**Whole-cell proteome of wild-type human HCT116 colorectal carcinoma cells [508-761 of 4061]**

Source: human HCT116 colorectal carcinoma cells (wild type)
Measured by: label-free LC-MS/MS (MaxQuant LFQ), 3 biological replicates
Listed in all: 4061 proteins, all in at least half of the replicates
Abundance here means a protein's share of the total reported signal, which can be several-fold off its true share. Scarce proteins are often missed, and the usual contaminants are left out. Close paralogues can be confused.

508. LARS1 Leucine--tRNA ligase, cytoplasmic: 0.031%
509. EIF3C/EIF3CL Eukaryotic translation initiation factor 3 subunit C: 0.031%
510. AK1 Adenylate kinase isoenzyme 1: 0.03%
511. DDX17 Probable ATP-dependent RNA helicase DDX17: 0.03%
512. RPS23 Small ribosomal subunit protein uS12: 0.03%
513. MTHFD2 Bifunctional methylenetetrahydrofolate dehydrogenase/cyclohydrolase, mitochondrial: 0.03%
514. RCC1 Regulator of chromosome condensation: 0.03%
515. EIF4A2 Eukaryotic initiation factor 4A-II: 0.03%
516. CCT8 T-complex protein 1 subunit theta: 0.03%
517. NQO1 NAD(P)H dehydrogenase [quinone] 1: 0.03%
518. MAT2B Methionine adenosyltransferase 2 subunit beta: 0.03%
519. CPNE3 Copine-3: 0.03%
520. MRPL46 Large ribosomal subunit protein mL46: 0.03%
521. SNRPD3 Small nuclear ribonucleoprotein Sm D3: 0.03%
522. ZNF451 E3 SUMO-protein ligase ZNF451: 0.03%
523. RPA3 Replication protein A 14 kDa subunit: 0.03%
524. ELP5 Elongator complex protein 5: 0.03%
525. NDUFAB1 Acyl carrier protein, mitochondrial: 0.03%
526. IPO7 Importin-7: 0.03%
527. GRHPR Glyoxylate reductase/hydroxypyruvate reductase: 0.03%
528. STMN1 Stathmin: 0.03%
529. ADAR Double-stranded RNA-specific adenosine deaminase: 0.03%
530. PITRM1 Presequence protease, mitochondrial: 0.03%
531. PPIB Peptidyl-prolyl cis-trans isomerase B: 0.03%
532. HNRNPUL2 Heterogeneous nuclear ribonucleoprotein U-like protein 2: 0.029%
533. RPL18 Large ribosomal subunit protein eL18: 0.029%
534. SMC3 Structural maintenance of chromosomes protein 3: 0.029%
535. SEC13 Protein SEC13 homolog: 0.029%
536. EEF1D Elongation factor 1-delta: 0.029%
537. CTSD Cathepsin D: 0.029%
538. EIF3B Eukaryotic translation initiation factor 3 subunit B: 0.029%
539. CIRBP Cold-inducible RNA-binding protein: 0.029%
540. ACSL3 Fatty acid CoA ligase Acsl3: 0.029%
541. CSNK2A1 Casein kinase II subunit alpha: 0.029%
542. NOP58 Nucleolar protein 58: 0.029%
543. FABP5 Fatty acid-binding protein 5: 0.029%
544. ACADVL Very long-chain specific acyl-CoA dehydrogenase, mitochondrial: 0.029%
545. RPL9 Large ribosomal subunit protein uL6: 0.029%
546. RPL7A Large ribosomal subunit protein eL8: 0.029%
547. GNB1 Guanine nucleotide-binding protein G(I)/G(S)/G(T) subunit beta-1: 0.029%
548. SEC61A1 Protein transport protein Sec61 subunit alpha isoform 1: 0.029%
549. BCCIP BRCA2 and CDKN1A-interacting protein: 0.029%
550. MTX2 Metaxin-2: 0.029%
551. SF3A3 Splicing factor 3A subunit 3: 0.028%
552. POR NADPH--cytochrome P450 reductase: 0.028%
553. PAFAH1B2 Platelet-activating factor acetylhydrolase IB subunit alpha2: 0.028%
554. XPO5 Exportin-5: 0.028%
555. GSR Glutathione reductase, mitochondrial: 0.028%
556. UTP3 Something about silencing protein 10: 0.028%
557. RBM8A RNA-binding protein 8A: 0.028%
558. PLCB3 1-phosphatidylinositol 4,5-bisphosphate phosphodiesterase beta-3: 0.028%
559. CORO1C Coronin-1C: 0.028%
560. CPNE1 Copine-1: 0.028%
561. DDX52 Probable ATP-dependent RNA helicase DDX52: 0.028%
562. NUP107 Nuclear pore complex protein Nup107: 0.028%
563. ASNS Asparagine synthetase [glutamine-hydrolyzing]: 0.028%
564. ABHD10 Palmitoyl-protein thioesterase ABHD10, mitochondrial: 0.028%
565. EMD Emerin: 0.028%
566. NDUFA4 Cytochrome c oxidase subunit NDUFA4: 0.028%
567. HSD17B12 Very-long-chain 3-oxoacyl-CoA reductase: 0.028%
568. COPE Coatomer subunit epsilon: 0.028%
569. AKR1A1 Aldo-keto reductase family 1 member A1: 0.028%
570. ACTR3 Actin-related protein 3: 0.027%
571. PSMB1 Proteasome subunit beta type-1: 0.027%
572. PSMA5 Proteasome subunit alpha type-5: 0.027%
573. NSF Vesicle-fusing ATPase: 0.027%
574. FKBP4 Peptidyl-prolyl cis-trans isomerase FKBP4: 0.027%
575. GALE UDP-glucose 4-epimerase: 0.027%
576. RPL24 Large ribosomal subunit protein eL24: 0.027%
577. SEC23B Protein transport protein Sec23B: 0.027%
578. MTHFD1L Monofunctional C1-tetrahydrofolate synthase, mitochondrial: 0.027%
579. BMS1 Ribosome biogenesis protein BMS1 homolog: 0.027%
580. LUC7L3 Luc7-like protein 3: 0.027%
581. AP1B1 AP-1 complex subunit beta-1: 0.027%
582. APMAP Adipocyte plasma membrane-associated protein: 0.027%
583. RPL13 Large ribosomal subunit protein eL13: 0.027%
584. NDUFA3 NADH dehydrogenase [ubiquinone] 1 alpha subcomplex subunit 3: 0.027%
585. RSU1 Ras suppressor protein 1: 0.027%
586. SLC25A3 Solute carrier family 25 member 3: 0.027%
587. BRIX1 Ribosome biogenesis protein BRX1 homolog: 0.027%
588. SLC39A14 Metal cation symporter ZIP14: 0.027%
589. ANXA3 Annexin A3: 0.027%
590. RPL5 Large ribosomal subunit protein uL18: 0.027%
591. EIF3D Eukaryotic translation initiation factor 3 subunit D: 0.027%
592. RAB7A Ras-related protein Rab-7a: 0.026%
593. RPS18 Small ribosomal subunit protein uS13: 0.026%
594. IMMT MICOS complex subunit MIC60: 0.026%
595. FDXR NADPH:adrenodoxin oxidoreductase, mitochondrial: 0.026%
596. NUP93 Nuclear pore complex protein Nup93: 0.026%
597. PPP1CB Serine/threonine-protein phosphatase PP1-beta catalytic subunit: 0.026%
598. WDR12 Ribosome biogenesis protein WDR12: 0.026%
599. NDUFV1 NADH dehydrogenase [ubiquinone] flavoprotein 1, mitochondrial: 0.026%
600. PPA2 Inorganic pyrophosphatase 2, mitochondrial: 0.026%
601. DSP Desmoplakin: 0.026%
602. SF3B3 Splicing factor 3B subunit 3: 0.026%
603. H1-2 Histone H1.2: 0.026%
604. LETM1 Mitochondrial proton/calcium exchanger protein: 0.026%
605. CALU Calumenin: 0.026%
606. KIF5B Kinesin-1 heavy chain: 0.026%
607. RPL38 Large ribosomal subunit protein eL38: 0.026%
608. SMARCA4 SWI/SNF-related matrix-associated actin-dependent regulator of chromatin subfamily A member 4: 0.026%
609. MAP4 Microtubule-associated protein 4: 0.026%
610. RARS1 Arginine--tRNA ligase, cytoplasmic: 0.025%
611. PSIP1 PC4 and SFRS1-interacting protein: 0.025%
612. NMT1 Glycylpeptide N-tetradecanoyltransferase 1: 0.025%
613. SAE1 SUMO-activating enzyme subunit 1: 0.025%
614. NMD3 60S ribosomal export protein NMD3: 0.025%
615. DNM1L Dynamin-1-like protein: 0.025%
616. HNRNPH3 Heterogeneous nuclear ribonucleoprotein H3: 0.025%
617. RAD23A UV excision repair protein RAD23 homolog A: 0.025%
618. PSMB3 Proteasome subunit beta type-3: 0.025%
619. RPS2 Small ribosomal subunit protein uS5: 0.025%
620. MARS1 Methionine--tRNA ligase, cytoplasmic: 0.025%
621. CNPY2 Protein canopy homolog 2: 0.025%
622. PTGES2 Prostaglandin E synthase 2: 0.025%
623. IPO4 Importin-4: 0.025%
624. RPA2 Replication protein A 32 kDa subunit: 0.025%
625. COX6B1 Cytochrome c oxidase subunit 6B1: 0.025%
626. NUDT21 Cleavage and polyadenylation specificity factor subunit 5: 0.025%
627. TARS1 Threonine--tRNA ligase 1, cytoplasmic: 0.025%
628. INTS3 Integrator complex subunit 3: 0.025%
629. COX6A1 Cytochrome c oxidase subunit 6A1, mitochondrial: 0.025%
630. PSPC1 Paraspeckle component 1: 0.025%
631. S100A11 Protein S100-A11: 0.025%, found in 2 of 3
632. ERH Enhancer of rudimentary homolog: 0.025%
633. ATP1B1 Sodium/potassium-transporting ATPase subunit beta-1: 0.025%
634. MRTO4 mRNA turnover protein 4 homolog: 0.025%
635. FUS RNA-binding protein FUS: 0.025%
636. ALDH1A3 Retinaldehyde dehydrogenase 3: 0.025%
637. MCAM Cell surface glycoprotein MUC18: 0.025%
638. RAD23B UV excision repair protein RAD23 homolog B: 0.025%
639. HADHB Trifunctional enzyme subunit beta, mitochondrial: 0.024%
640. MDH1 Malate dehydrogenase, cytoplasmic: 0.024%
641. SAR1B Small COPII coat GTPase SAR1B: 0.024%
642. IARS1 Isoleucine--tRNA ligase, cytoplasmic: 0.024%
643. YARS1 Tyrosine--tRNA ligase, cytoplasmic: 0.024%
644. PSAP Prosaposin: 0.024%
645. CACYBP Calcyclin-binding protein: 0.024%
646. F11R Junctional adhesion molecule A: 0.024%
647. GLG1 Golgi apparatus protein 1: 0.024%
648. DDB1 DNA damage-binding protein 1: 0.024%
649. SUPT16H FACT complex subunit SPT16: 0.024%
650. NDUFV2 NADH dehydrogenase [ubiquinone] flavoprotein 2, mitochondrial: 0.024%
651. LMNB2 Lamin-B2: 0.024%
652. YWHAG 14-3-3 protein gamma: 0.024%
653. SNRPG/SNRPGP15 Small nuclear ribonucleoprotein G: 0.024%
654. CAMK2D Calcium/calmodulin-dependent protein kinase type II subunit delta: 0.024%
655. CAPN2 Calpain-2 catalytic subunit: 0.024%
656. DNM2 Dynamin-2: 0.024%
657. H2BC3/H2BC21/H2BC17/… Histone H2B type 1-B: 0.024%
658. PSMD1 26S proteasome non-ATPase regulatory subunit 1: 0.024%
659. YWHAB 14-3-3 protein beta/alpha: 0.024%
660. GTF3C2 General transcription factor 3C polypeptide 2: 0.024%
661. ILVBL 2-hydroxyacyl-CoA lyase 2: 0.024%
662. COPG1 Coatomer subunit gamma-1: 0.024%
663. NDUFS3 NADH dehydrogenase [ubiquinone] iron-sulfur protein 3, mitochondrial: 0.024%
664. RNH1 Ribonuclease inhibitor: 0.024%
665. CAPN1 Calpain-1 catalytic subunit: 0.024%
666. NOC4L Nucleolar complex protein 4 homolog: 0.023%
667. DSG2 Desmoglein-2: 0.023%
668. FBXO7 F-box only protein 7: 0.023%, found in 2 of 3
669. UBAP2 Ubiquitin-associated protein 2: 0.023%
670. NOC2L Nucleolar complex protein 2 homolog: 0.023%
671. MRPS35 Small ribosomal subunit protein mS35: 0.023%
672. EPPK1 Epiplakin: 0.023%
673. PARN Poly(A)-specific ribonuclease PARN: 0.023%
674. MSN Moesin: 0.023%
675. YBX3 Y-box-binding protein 3: 0.023%
676. RO60 RNA-binding protein RO60: 0.023%
677. PSMC1 26S proteasome regulatory subunit 4: 0.023%
678. YWHAQ 14-3-3 protein theta: 0.023%
679. TOMM40 Mitochondrial import receptor subunit TOM40 homolog: 0.023%
680. RRP1 Ribosomal RNA processing protein 1 homolog A: 0.023%
681. FARSA Phenylalanine--tRNA ligase alpha subunit: 0.023%
682. CD44 CD44 antigen: 0.023%
683. NAXE NAD(P)H-hydrate epimerase: 0.023%
684. SLIRP SRA stem-loop-interacting RNA-binding protein, mitochondrial: 0.023%
685. PSMD2 26S proteasome non-ATPase regulatory subunit 2: 0.023%
686. RPS15 Small ribosomal subunit protein uS19: 0.023%
687. ANP32E Acidic leucine-rich nuclear phosphoprotein 32 family member E: 0.023%
688. RPL30 Large ribosomal subunit protein eL30: 0.023%
689. DBI Acyl-CoA-binding protein: 0.023%
690. TNPO1 Transportin-1: 0.023%
691. SNW1 SNW domain-containing protein 1: 0.023%
692. UBAP2L Ubiquitin-associated protein 2-like: 0.023%
693. KHSRP Far upstream element-binding protein 2: 0.023%
694. RRM1 Ribonucleoside-diphosphate reductase large subunit: 0.023%
695. PYGB Glycogen phosphorylase, brain form: 0.022%
696. ADH5 Alcohol dehydrogenase class-3: 0.022%
697. COPS8 COP9 signalosome complex subunit 8: 0.022%
698. MYBBP1A Myb-binding protein 1A: 0.022%
699. TTLL12 Tubulin--tyrosine ligase-like protein 12: 0.022%
700. SFXN1 Sideroflexin-1: 0.022%
701. FOCAD Focadhesin: 0.022%
702. MAGOH Protein mago nashi homolog: 0.022%
703. NAP1L4 Nucleosome assembly protein 1-like 4: 0.022%
704. NDUFS1 NADH-ubiquinone oxidoreductase 75 kDa subunit, mitochondrial: 0.022%
705. G6PD Glucose-6-phosphate 1-dehydrogenase: 0.022%
706. VBP1 Prefoldin subunit 3: 0.022%
707. SF3A2 Splicing factor 3A subunit 2: 0.022%
708. FTSJ3 pre-rRNA 2'-O-ribose RNA methyltransferase FTSJ3: 0.022%
709. PSMC5 26S proteasome regulatory subunit 8: 0.022%
710. RBMX/RBMXL1 RNA-binding motif protein, X chromosome: 0.022%
711. PSMD7 26S proteasome non-ATPase regulatory subunit 7: 0.022%
712. TCF25 Ribosome quality control complex subunit TCF25: 0.022%
713. CKMT1A Creatine kinase U-type, mitochondrial: 0.022%
714. SRP72 Signal recognition particle subunit SRP72: 0.022%
715. PSMC2 26S proteasome regulatory subunit 7: 0.022%
716. PDCD6 Programmed cell death protein 6: 0.022%
717. SRRT Serrate RNA effector molecule homolog: 0.022%
718. ESYT1 Extended synaptotagmin-1: 0.022%
719. NUP205 Nuclear pore complex protein Nup205: 0.022%
720. HARS1 Histidine--tRNA ligase, cytoplasmic: 0.022%
721. SSR4 Translocon-associated protein subunit delta: 0.022%
722. RPS14 Small ribosomal subunit protein uS11: 0.021%
723. SPTBN1 Spectrin beta chain, non-erythrocytic 1: 0.021%
724. RBM39 RNA-binding protein 39: 0.021%
725. USP10 Ubiquitin carboxyl-terminal hydrolase 10: 0.021%
726. JUP Junction plakoglobin: 0.021%
727. DDX54 ATP-dependent RNA helicase DDX54: 0.021%
728. DDX18 ATP-dependent RNA helicase DDX18: 0.021%
729. BZW1 eIF5-mimic protein 2: 0.021%
730. PDXK Pyridoxal kinase: 0.021%
731. UBXN1 UBX domain-containing protein 1: 0.021%
732. FAT1 Protocadherin Fat 1: 0.021%
733. NDUFB10 NADH dehydrogenase [ubiquinone] 1 beta subcomplex subunit 10: 0.021%
734. PNP Purine nucleoside phosphorylase: 0.021%
735. RPS16 Small ribosomal subunit protein uS9: 0.021%
736. DR1 Protein Dr1: 0.021%
737. MRPS22 Small ribosomal subunit protein mS22: 0.021%
738. LMAN1 Protein ERGIC-53: 0.021%
739. CAD Multifunctional protein CAD: 0.021%
740. UBR4 E3 ubiquitin-protein ligase UBR4: 0.021%
741. RTCB RNA-splicing ligase RtcB homolog: 0.021%
742. RDX Radixin: 0.021%
743. MRPS18B Small ribosomal subunit protein mS40: 0.021%
744. SDF4 45 kDa calcium-binding protein: 0.021%
745. TBL3 Transducin beta-like protein 3: 0.021%
746. PPP3CA Protein phosphatase 3 catalytic subunit alpha: 0.021%
747. APRT Adenine phosphoribosyltransferase: 0.021%
748. RPS26/RPS26P11 Small ribosomal subunit protein eS26: 0.021%
749. PRPF31 U4/U6 small nuclear ribonucleoprotein Prp31: 0.021%
750. IDH3A Isocitrate dehydrogenase [NAD] subunit alpha, mitochondrial: 0.021%
751. PCID2 PCI domain-containing protein 2: 0.021%
752. RAB1B Ras-related protein Rab-1B: 0.021%
753. WDR77 Methylosome protein WDR77: 0.021%
754. DDX39A ATP-dependent RNA helicase DDX39A: 0.021%
755. LRRC47 Leucine-rich repeat-containing protein 47: 0.021%
756. UQCRH Cytochrome b-c1 complex subunit 6, mitochondrial: 0.021%
757. NOL6 Nucleolar protein 6: 0.021%
758. LSM8 U6 snRNA-associated Sm-like protein LSm8: 0.021%
759. RPL13A/RPL13AP3 Large ribosomal subunit protein uL13: 0.021%
760. TSN Translin: 0.021%
761. RPS8 Small ribosomal subunit protein eS8: 0.021%